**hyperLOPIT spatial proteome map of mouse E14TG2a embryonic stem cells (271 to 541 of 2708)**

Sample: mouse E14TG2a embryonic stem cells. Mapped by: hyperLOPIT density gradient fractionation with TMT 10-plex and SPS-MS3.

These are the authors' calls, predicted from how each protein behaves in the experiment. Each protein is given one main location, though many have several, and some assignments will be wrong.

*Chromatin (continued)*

| Gene | Protein id |
| --- | --- |
| Kdm1a | Q6ZQ88 |
| Kdm2a | P59997 |
| Kdm2b | Q6P1G2 |
| Kdm4c | Q8VCD7 |
| Kdm5a | Q3UXZ9 |
| Kdm5b | Q80Y84 |
| Kdm6a | O70546 |
| Kif20b | Q80WE4 |
| Kif22 | Q3V300 |
| Kif2c | Q922S8 |
| Kif4 | P33174 |
| Kifc1 | Q9QWT9 |
| Klf4 | Q60793 |
| Klf5 | Q9Z0Z7 |
| Kmt2a | P55200 |
| Kmt2b | O08550 |
| Kmt2d | Q6PDK2 |
| L3mbtl2 | P59178 |
| LRWD1 | Q8BUI3 |
| Lig3 | P97386 |
| Lmna | P48678 |
| Lmnb1 | P14733 |
| Lmnb2 | P21619 |
| Macroh2a1 | Q9QZQ8 |
| Macroh2a2 | Q8CCK0 |
| Mafg | O54790 |
| Mau2 | Q9D2X5 |
| Max | P28574 |
| Maz | P56671 |
| Mbd3 | Q9Z2D8 |
| Mbtd1 | Q6P5G3 |
| Mcrs1 | Q99L90 |
| Mdc1 | Q5PSV9 |
| Meaf6 | Q2VPQ9 |
| Mecp2 | Q9Z2D6 |
| Mga | A2AWL7 |
| Mis18bp1 | Q80WQ8 |
| Mnd1 | Q8K396 |
| Mnt | O08789 |
| Morf4l1 | P60762 |
| Mpg | Q04841 |
| Mphosph8 | Q3TYA6 |
| Mre11 | Q61216 |
| Mta1 | Q8K4B0 |
| Mta2 | Q9R190 |
| Mta3 | Q924K8 |
| Mybl2 | P48972 |
| Mysm1 | Q69Z66 |
| Naa40 | Q8VE10 |
| Nacc1 | Q7TSZ8 |
| Nanog | Q80Z64 |
| Nbn | Q9R207 |
| Nfyb | P63139 |
| Nfyc | P70353 |
| Nipbl | Q6KCD5 |
| Nr2c1 | Q505F1 |
| Nrf1 | Q9WU00 |
| Nsd1 | O88491 |
| Nsmce3 | Q9CPR8 |
| Nup188 | Q6ZQH8 |
| Orc1 | Q9Z1N2 |
| Orc2 | Q60862 |
| Orc3 | Q9JK30 |
| Orc4 | O88708 |
| Orc5 | Q9WUV0 |
| Parp1 | P11103 |
| Parp2 | O88554 |
| Paxip1 | Q6NZQ4 |
| Pbrm1 | Q8BSQ9 |
| Pcgf6 | Q99NA9 |
| Pclaf | Q9CQX4 |
| Pds5a | Q6A026 |
| Pds5b | Q4VA53 |
| Phf10 | Q9D8M7 |
| Phf14 | Q9D4H9 |
| Phf20 | Q8BLG0 |
| Phf8 | Q80TJ7 |
| Phip | Q8VDD9 |
| Pias4 | Q9JM05 |
| Pnkp | Q9JLV6 |
| Polb | Q8K409 |
| Pom121 | Q8K3Z9 |
| Pou2f1 | P25425 |
| Pou5f1 | P20263 |
| Psip1 | Q99JF8 |
| Psmc3ip | O35047 |
| Pwwp3a | Q6DID5 |
| Rad21 | Q61550 |
| Rad50 | P70388 |
| Ranbp2 | Q9ERU9 |
| Rbbp4 | Q60972 |
| Rbpj | P31266 |
| Rcc1 | Q8VE37 |
| Rcc2 | Q8BK67 |
| Rcor2 | Q8C796 |
| Rest | Q8VIG1 |
| Rfc1 | P35601 |
| Rfc2 | Q9WUK4 |
| Rfc3 | Q8R323 |
| Rfc4 | Q99J62 |
| Rfx1 | P48377 |
| Rif1 | Q6PR54 |
| Rmi1 | Q9D4G9 |
| Rnf2 | Q9CQJ4 |
| Rxrb | P28704 |
| Rybp | Q8CCI5 |
| Sall1 | Q9ER74 |
| Sall4 | Q8BX22 |
| Sap130 | Q8BIH0 |
| Sap30 | O88574 |
| Sephs1 | Q8BH69 |
| Sgf29 | Q9DA08 |
| Sgo2a | Q7TSY8 |
| Shprh | Q7TPQ3 |
| Sin3a | Q60520 |
| Smarca1 | Q6PGB8 |
| Smarca4 | Q3TKT4 |
| Smarca5 | Q91ZW3 |
| Smarcad1 | Q04692 |
| Smarcc1 | P97496 |
| Smarcd1 | Q61466 |
| Smarcd2 | Q99JR8 |
| Smarce1 | O54941 |
| Smc1a | Q9CU62 |
| Smc3 | Q9CW03 |
| Smchd1 | Q6P5D8 |
| Sox2 | P48432 |
| Spen | Q62504 |
| Srbd1 | Q497V5 |
| Ss18 | Q62280 |
| Stag1 | Q9D3E6 |
| Stag2 | O35638 |
| Stag3 | O70576 |
| Suds3 | Q8BR65 |
| Suz12 | Q80U70 |
| Taf5 | Q8C092 |
| Taf6 | Q62311 |
| Tbp | P29037 |
| Tcf20 | Q9EPQ8 |
| Tcf7l1 | Q9Z1J1 |
| Terf1 | P70371 |
| Terf2 | O35144 |
| Terf2ip | Q91VL8 |
| Tet1 | Q3URK3 |
| Tfcp2l1 | Q3UNW5 |
| Thyn1 | Q91YJ3 |
| Tlk1 | Q8C0V0 |
| Tlk2 | O55047 |
| Tmpo | Q61033 |
| Top1 | Q04750 |
| Top2a | Q01320 |
| Top2b | Q64511 |
| Topbp1 | Q6ZQF0 |
| Tp53 | P02340 |
| Tpx2 | A2APB8 |
| Trrap | Q80YV3 |
| Ubp1 | Q811S7 |
| Ubtf | P25976 |
| Uhrf1 | Q8VDF2 |
| Usf1 | Q61069 |
| Usp3 | Q91W36 |
| Utf1 | Q6J1H4 |
| Vrk1 | Q80X41 |
| Vrk3 | Q8K3G5 |
| Wapl | Q65Z40 |
| Wdr5 | P61965 |
| Wiz | O88286 |
| Xrcc1 | Q60596 |
| Yeats4 | Q9CR11 |
| Yy1 | Q00899 |
| Zfp292 | Q9Z2U2 |
| Zmym3 | Q9JLM4 |
| Zmym4 | A2A791 |
| Znf12 | Q7TSI0 |
| Znf143 | O70230 |
| Znf22 | Q9ERU3 |
| Znf280c | Q6P3Y5 |
| Znf48 | Q3US17 |
| Znf512 | Q69Z99 |
| Znf518b | B2RRE4 |
| Znf629 | Q6A085 |
| Znf638 | Q61464 |

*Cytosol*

| Symbol | Accession | Note |
| --- | --- | --- |
| Aacs | Q9D2R0 |  |
| Aars1 | Q8BGQ7 |  |
| Aarsd1 | Q3THG9 |  |
| Acat2 | Q8CAY6 |  |
| Acly | Q91V92 |  |
| Aco1 | P28271 |  |
| Acp1 | Q9D358 |  |
| Acy1 | Q99JW2 |  |
| Adh5 | P28474 |  |
| Adi1 | Q99JT9 |  |
| Adss2 | P46664 |  |
| Ahcy | P50247 |  |
| Ahsa1 | Q8BK64 |  |
| Akr1a1 | Q9JII6 |  |
| Akr1b1 | P45376 |  |
| Aldh16a1 | Q571I9 |  |
| Aldoa | P05064 |  |
| Aldoc | P05063 |  |
| Ankrd28 | Q505D1 |  |
| Anxa4 | P97429 | UniProt's location: zymogen granule membrane |
| Anxa5 | P48036 |  |
| Anxa6 | P14824 |  |
| Anxa7 | Q07076 |  |
| Appl1 | Q8K3H0 |  |
| Aprt | P08030 |  |
| Arf4 | P61750 | UniProt's location: Golgi and membrane |
| Arhgap1 | Q5FWK3 |  |
| Arhgdia | Q99PT1 |  |
| Arl3 | Q9WUL7 |  |
| Armc6 | Q8BNU0 |  |
| Armt1 | A6H630 |  |
| Asl | Q91YI0 |  |
| Asns | Q61024 |  |
| Asrgl1 | Q8C0M9 |  |
| Atg3 | Q9CPX6 |  |
| Atg5 | Q99J83 |  |
| Atic | Q9CWJ9 |  |
| Atox1 | O08997 |  |
| Bag4 | Q8CI61 |  |
| Bcat1 | P24288 |  |
| Blmh | Q8R016 |  |
| Blvrb | Q923D2 |  |
| Bsdc1 | Q80Y55 |  |
| Ca2 | P00920 |  |
| Cand2 | Q6ZQ73 | UniProt's location: nucleus |
| Casp3 | P70677 |  |
| Cbr1 | P48758 |  |
| Cbr3 | Q8K354 |  |
| Ccdc6 | D3YZP9 |  |
| Cdc37 | Q61081 |  |
| Cdk4 | P30285 |  |
| Chordc1 | Q9D1P4 |  |
| Ciao2b | Q9D187 |  |
| Ckb | Q04447 |  |
| Cmpk1 | Q9DBP5 |  |
| Cndp2 | Q9D1A2 |  |
| Coro7 | Q9D2V7 |  |
| Cpne1 | Q8C166 |  |
| Cpne3 | Q8BT60 |  |
| Crabp1 | P62965 |  |
| Crbn | Q8C7D2 |  |
| Crkl | P47941 |  |
| Crlf3 | Q9Z2L7 |  |
| Cstb | Q62426 |  |
| Cth | Q8VCN5 |  |
| Ctps1 | P70698 |  |
| Czib | Q8BHG2 |  |
| Dbi | P31786 | UniProt's location: endoplasmic reticulum and Golgi |
| Dctpp1 | Q9QY93 |  |
| Dera | Q91YP3 |  |
| Dhfr | P00375 |  |
| Dohh | Q99LN9 |  |
| Dpp3 | Q99KK7 |  |
| Dppa5a | Q9CQS7 |  |
| Drg2 | Q9QXB9 |  |
| Eloc | P83940 | UniProt's location: nucleus |
| Elp2 | Q91WG4 |  |
| Eml2 | Q7TNG5 |  |
| Eno1 | P17182 |  |
| Enoph1 | Q8BGB7 |  |
| Erc2 | Q6PH08 |  |
| Esd | Q9R0P3 |  |
| Fabp3 | P11404 |  |
| Fabp5 | Q05816 |  |
| Fasn | P19096 |  |
| Fbxo22 | Q78JE5 |  |
| Fbxo7 | Q3U7U3 |  |
| Fhip2a | Q8CDM8 |  |
| Fkbp1a | P26883 |  |